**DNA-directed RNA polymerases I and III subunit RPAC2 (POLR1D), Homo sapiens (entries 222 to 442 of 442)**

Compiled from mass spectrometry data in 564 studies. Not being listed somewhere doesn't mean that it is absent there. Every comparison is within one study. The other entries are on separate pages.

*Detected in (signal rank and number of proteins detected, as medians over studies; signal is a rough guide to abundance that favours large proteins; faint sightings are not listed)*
- SD-1 cells; no. 3100 of 5700 (1 study)
- NCI-H1975 cells; no. 3600 of 7900 (1 study)
- Merkel cell carcinoma xenograft tumor (Homo sapiens with Mus musculus); no. 4200 of 11000 (1 study)
- entorhinal cortex; no. 2800 of 4800 (1 study)
- blood outgrowth endothelial cells; no. 3700 of 8300 (1 study)
- peripheral blood mononuclear cells; no. 3300 of 6600 (1 study)
- lung adenocarcinoma cells; no. 3400 of 7100 (2 studies, 1600 to 5300)
- glioblastoma; no. 3700 of 8300 (2 studies, 1900 to 5600)
- AsPC-1 cells; no. 2600 of 4000 (1 study)
- AC16 cells (Homo sapiens with Severe acute respiratory syndrome coronavirus 2); no. 2700 of 4400 (1 study)
- iPSC-derived myoblasts; no. 3100 of 5700 (1 study)
- RPE-1 cells; no. 2800 of 4600 (1 study)
- hTERT RPE-1 cells; no. 3500 of 7100 (3 studies, 2300 to 4300)
- SK-N-BE(2) cells (Homo sapiens with Human alphaherpesvirus 3); no. 3100 of 5600 (1 study)
- tumor pericytes; no. 3100 of 5600 (1 study)
- BJ-5ta cells; no. 3300 of 6400 (1 study)
- neural stem cells; no. 3800 of 8400 (2 studies, 2100 to 5600)
- GP2d cells; no. 3300 of 6200 (1 study)
- low-grade serous ovarian carcinoma cell lines; no. 3100 of 5500 (1 study)
- embryonic stem cells; no. 3600 of 7200 (5 studies, 1700 to 4700)
- vertebra; no. 3200 of 5700 (1 study)
- THP-1 macrophages; no. 3100 of 5200 (2 studies, 2900 to 3200)
- Calu-3 cells (Homo sapiens with Severe acute respiratory syndrome coronavirus 2); no. 3700 of 7500 (2 studies, 2800 to 4500)
- CaOV3 cells; no. 3000 of 5000 (1 study)
- umbilical vein endothelial cells; no. 3300 of 5900 (2 studies, 2900 to 3600)
- WaGa cells (Homo sapiens with Merkel cell polyomavirus); no. 2800 of 4200 (1 study)
- CD34+ hematopoietic stem/progenitor cells; no. 3600 of 7000 (1 study)
- trophectoderm-like cells; no. 4000 of 8600 (1 study)
- lung; no. 3000 of 4700 (1 study)
- ERα-CALUX cells; no. 3000 of 4700 (1 study)
- RPTEC/TERT1 cells; no. 2800 of 4000 (1 study)
- HMC3 cells; no. 4000 of 8100 (2 studies, 2800 to 5100)
- OVCAR-8 cells; no. 3600 of 6600 (1 study)
- T47D cells; no. 3400 of 5900 (3 studies, 2300 to 3800)
- 293T cells; no. 3300 of 5400 (2 studies, 1700 to 4800)
- PSN1 cells; no. 4200 of 8900 (1 study)
- U-87 MG cells; no. 4000 of 7900 (2 studies, 3400 to 4500)
- DKFZ-BT40 cells; no. 3400 of 5600 (1 study)
- gastric cancer cell lines; no. 3900 of 7500 (1 study)
- SK-MEL-239 cells; no. 3100 of 4700 (1 study)
- NCI-H2030 cells; no. 3600 of 6200 (1 study)
- SET-2 cells; no. 3500 of 5900 (1 study)
- PEO1 cells; no. 3600 of 6300 (1 study)
- SU.86.86 cells; no. 4000 of 7900 (1 study)
- Huh7 cells (Homo sapiens with MERS coronavirus); no. 3800 of 6900 (1 study)
- giant cell tumor of bone cells; no. 3800 of 7000 (1 study)
- A-498 cells; no. 3900 of 7400 (1 study)
- SKM-1 cells; no. 3500 of 6000 (1 study)
- kidney; no. 3700 of 6400 (1 study)
- SH-SY5Y cells; no. 4000 of 7500 (11 studies, middle half 2400 to 4200)
- vertebra bone marrow; no. 3400 of 5400 (1 study)
- LS180 cells; no. 4800 of 11000 (1 study)
- induced neurons; no. 4300 of 8700 (2 studies, 3600 to 5000)
- AC16 cells; no. 3700 of 6500 (2 studies, 3300 to 4100)
- HPAF-II cells; no. 3200 of 4900 (1 study)
- cancer-associated fibroblasts; no. 3800 of 6700 (2 studies, 3400 to 4200)
- lung microvascular endothelial cells; no. 3100 of 4600 (1 study)
- NCI-H1568 cells; no. 3900 of 7200 (1 study)
- embryoid bodies; no. 4000 of 7200 (1 study)
- Capan-2 cells; no. 3300 of 4900 (1 study)
- ovarian clear cell carcinoma cells; no. 3700 of 6100 (1 study)
- kidney tubules; no. 3300 of 5000 (1 study)
- iPSC-derived astrocytes (Homo sapiens with JC polyomavirus); no. 4100 of 7600 (1 study)
- SKOV3-IP1 cells; no. 3800 of 6300 (1 study)
- UM-UC-3 cells; no. 3400 of 5200 (1 study)
- bronchial epithelial cells; no. 3500 of 5500 (1 study)
- THP-1 cells (Homo sapiens with Semliki Forest virus); no. 3400 of 4900 (1 study)
- Caco-2 cells (Homo sapiens with Severe acute respiratory syndrome coronavirus 2); no. 3400 of 4900 (1 study)
- LX-2 cells; no. 4100 of 7300 (2 studies, 3900 to 4400)
- bladder cancer cell lines; no. 3400 of 4900 (1 study)
- bronchial epithelial cells (Homo sapiens with Severe acute respiratory syndrome coronavirus 2); no. 3600 of 5400 (1 study)
- articular chondrocytes; no. 4100 of 7200 (1 study)
- osteosarcoma cells; no. 4100 of 7100 (1 study)
- lung tumor; no. 4000 of 6800 (2 studies, 3900 to 4100)
- microglia; no. 4200 of 7200 (1 study)
- gingival fibroblasts (Homo sapiens with Human alphaherpesvirus 1); no. 3500 of 5200 (1 study)
- HUVEC-CS cells; no. 3800 of 5900 (1 study)
- jejunal mucosa; no. 4000 of 6400 (1 study)
- LPS141 cells; no. 4000 of 6600 (1 study)
- mesenchymal stem cells; no. 4200 of 7200 (2 studies)
- soleus muscle; no. 3800 of 5800 (1 study)
- Huh7 cells (Homo sapiens with Severe acute respiratory syndrome coronavirus 2); no. 3800 of 5900 (2 studies, 2600 to 5000)
- MCF7 and T47D cells; no. 4300 of 7400 (1 study)
- HMy2.C1R cells; no. 4400 of 7700 (1 study)
- WM239A cells; no. 4300 of 7200 (1 study)
- bone marrow mesenchymal stem cells; no. 4200 of 7100 (1 study)
- BT-20 cells; no. 4500 of 8100 (1 study)
- bronchial epithelial cells (Homo sapiens with Severe acute respiratory syndrome-related coronavirus); no. 3700 of 5400 (1 study)
- 1BR3-hTERT cells; no. 4300 of 7400 (1 study)
- A549 cells (Homo sapiens with Simian adenovirus Y25 with Severe acute respiratory syndrome coronavirus 2); no. 4100 of 6400 (1 study)
- luminal progenitor cells; no. 3900 of 5800 (1 study)
- peripheral blood leukemia cells; no. 3800 of 5600 (2 studies, 3800 to 3900)
- fibroblasts (Homo sapiens with human cytomegalovirus); no. 4200 of 6600 (1 study)
- MelJuSo cells; no. 4200 of 6700 (1 study)
- iPSC-derived cardiac cells; no. 4300 of 6800 (1 study)
- organotypic epidermis; no. 4300 of 6700 (1 study)
- synovial fibroblasts; no. 4100 of 6000 (1 study)
- A549 cells (Homo sapiens with Influenza A virus); no. 4900 of 8800 (2 studies, 4800 to 5100)
- liver metastasis; no. 4400 of 7000 (1 study)
- iPSC-derived neurons; no. 4300 of 6600 (3 studies, 2100 to 4700)
- SW1990 cells; no. 4500 of 7000 (1 study)
- 1321N1 cells; no. 5600 of 11000 (1 study)
- pancreatic neuroendocrine neoplasm; no. 4500 of 7000 (1 study)
- head and neck squamous cell carcinoma tumor; no. 5200 of 9200 (1 study)
- TT cells; no. 4900 of 8100 (1 study)
- 293T cells (Homo sapiens with Severe acute respiratory syndrome coronavirus 2); no. 4800 of 7600 (1 study)
- cholangiocytes; no. 4800 of 7500 (1 study)
- KCNR cells; no. 5200 of 8700 (1 study)
- iPSC-derived endothelial cells; no. 4500 of 6700 (1 study)
- OCI-Ly1 cells; no. 5000 of 7900 (1 study)
- foreskin fibroblasts; no. 4700 of 7200 (1 study)
- pericytes (Homo sapiens with Severe acute respiratory syndrome coronavirus 2); no. 4500 of 6500 (1 study)
- Mast97 cells; no. 5200 of 8700 (1 study)
- TEX cells; no. 4700 of 6800 (1 study)
- D283 Med cells; no. 5600 of 9600 (1 study)
- NALM-6 cells; no. 5200 of 8100 (1 study)
- cultured cancer cells; no. 5300 of 8300 (1 study)
- MAST109 cells; no. 5500 of 8700 (1 study)
- iPSC-derived retinal pigment epithelium; no. 5100 of 7600 (1 study)
- iPSC-derived macrophages; no. 5600 of 9100 (1 study)
- JJN-3 cells; no. 5400 of 8400 (1 study)
- kidney tubular epithelial cells; no. 5700 of 9200 (1 study)
- NCI-H929 cells; no. 5900 of 8500 (1 study)

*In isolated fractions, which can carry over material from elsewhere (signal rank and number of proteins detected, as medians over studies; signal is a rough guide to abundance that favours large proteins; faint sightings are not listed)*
- HEK293 cells, chromatin; no. 690 of 4500 (1 study)
- U2OS cells, nucleus; no. 650 of 3100 (1 study)
- IMR-90 cells, insoluble fraction; no. 1400 of 7300 (1 study)
- foreskin fibroblasts, nucleus; no. 1200 of 4500 (1 study)
- engineered vascular tissue, ECM-enriched extract (guanidine); no. 1700 of 7800 (1 study)
- IMR-90 cells, soluble fraction; no. 2100 of 7100 (1 study)

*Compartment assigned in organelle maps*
- nucleus; NCI-H1568 cells, NCI-H1975 cells, NCI-H727 cells, HEK293 cells

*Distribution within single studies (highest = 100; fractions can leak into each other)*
- haematopoietic and lymphoid cancer cell lines 100, bone cancer cell lines 88, prostate cancer cell lines 87, skin cancer cell lines 66, down to thyroid cancer cells 37
- KG-1 cells 100, HL-60 cells 89, PLB-985 cells 78, MM6 cells 78, down to SET-2 cells 32
- SEM cells 100, HPB-ALL cells 55, MOLT-16 cells 47, TANOUE cells 45, down to TALL-104 cells 21
- KYSE-270 cells 100, SU.86.86 cells 75, TT cells 46, COR-L24 cells 18
- induced pluripotent stem cells 100, iPSC-derived endothelial cells 31, HUVEC 22
- HLE cells 100, PH5CH hepatocytes 82, Hep3B cells 62, HLF cells 60, down to Huh7 cells 40
- K562 cells 100, A431 cells 99, SK-MEL-2 cells 86, Jurkat cells 77, down to NCI-H1975 cells 45
- PH5CH-LTm cells 100, PH5CM-LTb1 cells 93, HLE cells 85, PH5CH cells 69, down to Huh7 cells 34
- JHOC-5 cells 100, ES-2 cells 92, IGROV1 cells 80, A2780 cells 78, down to CaOV3 cells 43
- fractions of neural stem cells: nucleus 100, whole 55, cytosol 36

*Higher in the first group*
- thalidomide-degrader-resistant vs parental, in human A1847 ovarian cancer cells: 1.8-fold (n=4)
- paraquat (100 µM, 24 h) vs untreated, in primary human brain microvascular endothelial cells: quantified only in paraquat (n=3)
- TNFa-mix vs untreated, in human Caco-2 cells: quantified only in TNFa-mix (n=6)
- 15 µM BI8626 (24 h) vs DMSO vehicle, in human HEK293T cells: quantified only in BI8626 (n=4)
- 14 days on 3D PDMS scaffolds vs day 0, in CD34-positive hematopoietic stem cells from mobilized peripheral blood of healthy donors, expanded in vitro: 1.8-fold (n=4)
- HNF4A DNA-binding domain deletion vs wild type, at day 9, in hepatic progenitor cells (day 9 of differentiation) derived from human embryonic stem cells: 1.8-fold (n=4)
- HCMV infection (72 h) vs mock, in wild-type cells, in human HFF-1 foreskin fibroblasts: 1.6-fold (n=4)
- Inflachromene (5 days) vs untreated, in proliferative early-passage human IMR90 lung fibroblasts: 2-fold (n=3)
- FAM134A/C double knockout vs wild type, in day-12 induced neurons derived from human H9 embryonic stem cells: 1.3-fold (n=3)
- FAM134A/B/C triple knockout vs wild type, in day-12 induced neurons derived from human H9 embryonic stem cells: 1.5-fold (n=3)
- FAM134A/B/C and TEX264 quadruple knockout vs wild type, in day-12 induced neurons derived from human H9 embryonic stem cells: 1.3-fold (n=3)
- FAM134A/B/C, TEX264 and CCPG1 quintuple knockout vs wild type, in day-12 induced neurons derived from human H9 embryonic stem cells: 1.7-fold (n=3)
- iPSC 201B7 vs parental dermal fibroblasts, in human induced pluripotent stem cells 201B7 vs human dermal fibroblasts HDF1388 in culture: 2.8-fold (n=3)
- stimulation (anti-CD3/CD28, IL-12, IL-18, 18 h) vs IL-2 only, in IL-2 expanded human MAIT cells isolated from blood and cultured: 1.7-fold (n=4)
- IFN-γ (24 h) vs no IFN-γ, both with negative control siRNA, in human NCI-H1944 lung adenocarcinoma cells: 1.4-fold (n=3)
- differentiation for 10 days vs undifferentiated, wild type, in human SH-SY5Y neuroblastoma cells: 1.5-fold (n=3)
- 500 nM decitabine vs untreated, in human SKOV3-IP1 ovarian cancer cells: 1.7-fold (n=3)

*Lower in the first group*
- tazemetostat vs DMSO, wild-type HIV-1 infection, in human CD4+ T cells infected in vitro with wild-type HIV-1: 1.5-fold (n=6)
- 14 days of differentiation (PBS) vs undifferentiated, in human neural stem cells differentiated in culture for 14 days vs human neural stem cells in culture: 2.3-fold (n=3)
- YRDC knockdown vs control knockdown, both in high threonine medium, in human GSC456 glioblastoma stem cells: 1.4-fold (n=4)
- chronic heat stress 39 °C for 4 days vs 37 °C, Hsp90β knockout, in human HEK293T cells: 1.7-fold (n=3)
- MG132 vs DMSO in complete medium, in human HEK293T cells: 1.8-fold (n=4)
- MG132 vs DMSO in cysteine-free medium, in human HEK293T cells: 1.9-fold (n=4)
- sodium butyrate (0.5 mM, 5 days) vs undifferentiated, in human HL-60 clone 15 cells: 1.8-fold (n=4)
- sodium butyrate plus IL-5 (5 days) vs undifferentiated, in human HL-60 clone 15 cells: 1.5-fold (n=4)
- Torin2 (24 h) vs DMSO, in human HMC3 microglial cells: 1.7-fold (n=3)
- serum starvation (0.01% FBS, 1 day) vs complete medium, in proliferative early-passage human IMR90 lung fibroblasts: 1.5-fold (n=3)
- Ngn2-induced neurons (18 days) vs hiPSCs, in human hiPSC-derived Ngn2-induced neurons vs human hiPSCs: 3-fold (n=2)
- day 7 of neuronal induction vs undifferentiated iPSCs, in human iPSC-derived cells carrying doxycycline-inducible NGN2, cultured feeder-free: 2.1-fold (n=3)
- day 14 of neuronal induction vs undifferentiated iPSCs, in human iPSC-derived cells carrying doxycycline-inducible NGN2, cultured feeder-free: 1.9-fold (n=3)
- day 60 vs day 5 of maturation, wild type, in human iPSC-derived cardiomyocytes: 3.8-fold (n=3)
- day 60 vs day 5 of maturation, cTnC D65A mutant, in human iPSC-derived cardiomyocytes: 1.9-fold (n=3)
- iPSC-derived endothelial cells (day 21) vs undifferentiated iPSCs, in human iPSC-derived endothelial cells vs human induced pluripotent stem cells: 2.9-fold (n=3)
- day 17 of differentiation vs day 0, in human induced pluripotent stem cells differentiated into keratinocytes in culture: 1.7-fold (n=5)
- day 7 of neuronal differentiation vs undifferentiated iPSCs, in human KOLF2.1J iPSCs differentiated into neurons in culture: 8.1-fold (n=5)
- day 10 of neuronal differentiation vs undifferentiated iPSCs, in human KOLF2.1J iPSCs differentiated into neurons in culture: 2.6-fold (n=5)
- day 14 of neuronal differentiation vs undifferentiated iPSCs, in human KOLF2.1J iPSCs differentiated into neurons in culture: 1.7-fold (n=5)
- day 21 of neuronal differentiation vs undifferentiated iPSCs, in human KOLF2.1J iPSCs differentiated into neurons in culture: 1.8-fold (n=5)
- day 13 of differentiation vs day 0 iPSCs, in human Ff-I01 iPSCs differentiated into hepatocyte-like cells in 2D culture: 1.5-fold (n=3)
- day 17 of differentiation vs day 0 iPSCs, in human Ff-I01 iPSCs differentiated into hepatocyte-like cells in 2D culture: 2.3-fold (n=2)
- day 21 of differentiation vs day 0 iPSCs, in human Ff-I01 iPSCs differentiated into hepatocyte-like cells in 2D culture: 2.5-fold (n=3)
- TGF-β1 (10 days) vs untreated, in human MCF10A cells: 1.7-fold (n=2)
- palbociclib (7 days) vs DMSO, in serum-containing medium, in human MDA-MB-231 breast cancer cells: 1.7-fold (n=2)
- palbociclib (7 days) vs DMSO, serum-free medium for the last 24 h, in human MDA-MB-231 breast cancer cells: 1.3-fold (n=3)
- 500 nM brequinar (7 days) vs DMSO, in human PaTu-8902 pancreatic cancer cells: 1.5-fold (n=3)
- 5 uM brequinar (7 days) vs DMSO, in human PaTu-8902 pancreatic cancer cells: 1.4-fold (n=3)
- day 8 vs day 0 of neuronal induction, 2D culture, in human ReNcell neural stem cells differentiated into neurons: 2.6-fold (n=2)
- day 18 vs day 0 of neuronal induction, 2D culture, in human ReNcell neural stem cells differentiated into neurons: 2.2-fold (n=2)
- FT671 vs DMSO, undifferentiated, in human SH-SY5Y neuroblastoma cells: 2.3-fold (n=3)
- retinoic acid in 3% FBS for 6 days vs undifferentiated, in human SH-SY5Y neuroblastoma cells: 1.8-fold (n=3)
- temozolomide for 6 days vs untreated, in human U251 glioblastoma cells under continuous temozolomide treatment: 2.8-fold (n=5)

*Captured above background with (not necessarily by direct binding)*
- BirA*-ARGLU1 pull-down vs BirA* alone, both vehicle-treated, in BioID streptavidin pull-downs of BirA*-ARGLU1 from human Flp-In T-REx 293 cells vs streptavidin pull-downs of BirA* control from human Flp-In T-REx 293 cells: quantified only in ARGLU1 vehicle (n=2)
- UXT BioID vs EGFP BioID, with FBS, in streptavidin pull-downs of BioID-labelled proteins from human Flp-In T-REx 293 cells: 5.7-fold (n=3)
- UXT BioID vs EGFP BioID, starvation, in streptavidin pull-downs of BioID-labelled proteins from human Flp-In T-REx 293 cells: 4.6-fold (n=3)
- RNA pol I (RP4194) immunoprecipitation vs normal IgG control, in anti-RNA polymerase I (RP4194) immunoprecipitates from nucleoli of human HCT116 cells: quantified only in Pol I IP (n=4)
- FLAG-POLR3B wild type pull-down vs empty FLAG vector, both with riluzole, in anti-FLAG pull-downs from human HEK293 cells transfected with FLAG-tagged constructs: quantified only in WT riluzole (n=3)
- FLAG-POLR3B R103H pull-down vs empty FLAG vector, both with riluzole, in anti-FLAG pull-downs from human HEK293 cells transfected with FLAG-tagged constructs: quantified only in R103H riluzole (n=3)
- FLAG-POLR3B wild type pull-down vs empty FLAG vector, 11 h, in anti-FLAG pull-downs from human HEK293 cells transfected with FLAG-tagged constructs: 2.7-fold (n=3)
- nucleosome pull-down vs empty beads, in streptavidin-bead pull-downs from human HEK293T cell lysate: 27-fold (n=3)
- chromatosome (unmodified H1.2) pull-down vs empty beads, in streptavidin-bead pull-downs from human HEK293T cell lysate: 13-fold (n=3)
- poly(I:C) vs poly(C), in nucleic acid affinity pull-downs from lysates of human THP-1 cells: 13-fold (n=4)
- double-stranded ISD vs single-stranded ISD DNA, in nucleic acid affinity pull-downs from lysates of human THP-1 cells: 26-fold (n=3)

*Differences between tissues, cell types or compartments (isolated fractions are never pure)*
- fibroblasts vs iPSCs, in Homo sapiens: 1.6-fold lower (n=3)
- foreskin fibroblasts vs HS980 embryonic stem cells, in Homo sapiens: 1.5-fold lower (n=3)
- nuclear vs cytoplasmic fraction, mock-infected, in Homo sapiens foreskin fibroblasts: 3.5-fold higher (n=3)
- nuclear fraction vs cytoplasmic fraction, in Homo sapiens HEK293F cells: 3.1-fold higher (n=4)
- HT-29 cells vs iPSCs, in Homo sapiens: 1.3-fold higher (n=3)
- HUVECs vs iPSCs, in Homo sapiens: 4.2-fold lower (n=3)
- hiPS cells vs HEK293 cells, both carrying inducible KRAB-dCas9, in Homo sapiens: 2.1-fold lower (n=3)
- MoVes vs small EVs, in extracellular vesicles from human MDA-MB-231 breast cancer cells: 1.5-fold higher (n=3)
- nucleus vs whole cell input, in human neural stem cells: 1.8-fold higher (n=4)
- nucleus vs cytosol, in human neural stem cells: 2.6-fold higher (n=4)
- fibroblast-like synoviocytes vs mesenchymal stromal cells, in Homo sapiens: 2.5-fold lower (n=5)

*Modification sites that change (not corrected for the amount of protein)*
- K44 acetylation (P0DPB5): MS-275 (3 µM, 24 h) vs untreated, in human HAP1 cells: 1.4-fold higher (n=3)
- S104 phosphorylation (P0DPB5): USP7 inhibitor (4 h) vs untreated, in human retinal pigment epithelial cells: 1.4-fold lower (n=2)
- S104 phosphorylation (P0DPB5): okadaic acid vs untreated, in human retinal pigment epithelial cells: 1.4-fold lower (n=3)
- S104 phosphorylation (P0DPB5): differentiated adipocytes (solvent) vs preadipocytes, in differentiated human SGBS adipocytes at day 12 vs human SGBS preadipocytes: quantified only in preadipocytes (n=4)
- S104 phosphorylation (P0DPB5): LB-100 (4 µM, 12 h) vs untreated, in human SW-480 colorectal adenocarcinoma cells: 1.8-fold lower (n=4)
- S110 phosphorylation (P0DPB5): vvDD-IL2 vaccinia virus infection vs mock, in human PANC-1 pancreatic carcinoma cells: 1.4-fold higher (n=4)
- S12 phosphorylation (P0DPB6): vvDD-IL2 vaccinia virus infection vs mock, in human PANC-1 pancreatic carcinoma cells: 1.8-fold higher (n=4)
- S17 phosphorylation (P0DPB6): vvDD-IL2 vaccinia virus infection vs mock, in human PANC-1 pancreatic carcinoma cells: 1.5-fold higher (n=4)